Title: Tmem89, Transmembrane protein 89, Mus musculus

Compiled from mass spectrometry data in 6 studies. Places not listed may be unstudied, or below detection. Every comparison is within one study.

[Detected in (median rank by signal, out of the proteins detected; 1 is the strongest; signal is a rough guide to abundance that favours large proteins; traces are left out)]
testis; #2300 of 5100 (2 studies, 620 to 4000)
sperm; #2200 of 4700 (2 studies, 2100 to 2400)

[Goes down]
Tmem232 knockout vs wild type — sperm from the cauda epididymis of 8-week-old male mice — 2.9-fold (n=3)
Mov10l1 conditional knockout vs littermate control — testes of adult mice — quantified only in Control (n=5)